Phosphatidylinositol species in mouse NIH-3T3 fibroblasts after 6 hours of thapsigargin versus vehicle

Mouse NIH-3T3 fibroblasts were treated for 6 hours with thapsigargin, which blocks the ER calcium pump SERCA, empties ER calcium stores and induces ER stress and the unfolded protein response, or with DMSO vehicle. Phosphatidylinositol (PI) molecular species were measured by targeted LC-MS/MS.

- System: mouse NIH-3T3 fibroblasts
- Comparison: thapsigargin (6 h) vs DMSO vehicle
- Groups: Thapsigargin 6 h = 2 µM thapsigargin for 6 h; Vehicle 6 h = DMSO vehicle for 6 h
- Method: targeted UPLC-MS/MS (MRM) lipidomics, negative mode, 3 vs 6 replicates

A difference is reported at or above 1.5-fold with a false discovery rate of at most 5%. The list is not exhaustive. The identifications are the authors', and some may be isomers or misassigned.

Of 12 compounds tested, 5 were higher and 1 lower in “Thapsigargin 6 h” than in “Vehicle 6 h”.

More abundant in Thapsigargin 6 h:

| molecule | factor | replicates agreeing | q |
| --- | --- | --- | --- |
| PI 16:0_18:1 | 4.4-fold | 3/3 | 7e-05 |
| PI 18:1_18:1 | 3-fold | 3/3 | 0.0001 |
| PI 16:1_18:1 | 2.8-fold | 3/3 | 0.0004 |
| PI 16:0_20:3 | 2.2-fold | 3/3 | 0.0005 |
| PI 18:1_20:3 | 1.7-fold | 3/3 | 0.03 |

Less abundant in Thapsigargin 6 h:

| metabolite | factor | replicates agreeing | q |
| --- | --- | --- | --- |
| PI 18:0_20:4 | 1.5-fold | 3/3 | 3e-05 |

Monounsaturated PI species (16:0_18:1, 18:1_18:1, 16:1_18:1) rise while the arachidonoyl species PI 18:0_20:4 falls. A comparable shift is already seen within the first hour of thapsigargin, consistent with rapid acyl-chain remodelling rather than a late consequence of death. Values are shares of the measured PI pool, not absolute amounts.